== Mus musculus Tubg2 Tubulin gamma-2 chain ==

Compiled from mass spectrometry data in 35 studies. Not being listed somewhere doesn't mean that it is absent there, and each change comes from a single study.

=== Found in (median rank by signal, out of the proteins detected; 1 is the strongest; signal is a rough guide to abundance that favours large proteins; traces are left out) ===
- late 1-cell embryo: rank 1400 of 5200 (2 studies, 770 to 2000)
- MII oocytes: rank 1400 of 5200 (2 studies, 1100 to 1800)
- blastocyst: rank 1600 of 5200 (2 studies, 1300 to 1800)
- late 2-cell embryo: rank 1600 of 5200 (2 studies, 1100 to 2100)
- cortex: rank 2200 of 6700 (1 study)
- hypothalamus: rank 2200 of 6300 (5 studies, 1700 to 3800)
- KP-1 cells: rank 1700 of 3600 (1 study)
- KPK cells: rank 1900 of 3700 (1 study)
- naive CD4+ T cells: rank 1700 of 3100 (1 study)
- oocytes: rank 1900 of 3600 (2 studies, 1600 to 2200)
- Th17 cells: rank 1800 of 3100 (1 study)
- astrocytes: rank 2600 of 6200 (1 study)
- brain: rank 3100 of 6900 (9 studies, middle half 2300 to 3800)
- kidney glomerulus: rank 3600 of 8800 (1 study)
- hippocampus: rank 3300 of 6800 (3 studies, 2400 to 5100)
- cerebral cortex: rank 3300 of 6500 (4 studies, 1700 to 4400)
- striatum: rank 3900 of 8300 (2 studies, 3700 to 4100)
- glomerulus: rank 3700 of 6300 (1 study)
- heart left ventricle: rank 3500 of 5000 (1 study)
- NIH-3T3 cells: rank 3800 of 5700 (1 study)

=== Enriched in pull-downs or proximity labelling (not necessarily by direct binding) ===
- biotinylated proteins captured from hippocampal CA1 of mice; PSD95-TurboID in stratum radiatum vs control TurboID: quantified only in Stratum radiatum (n=4)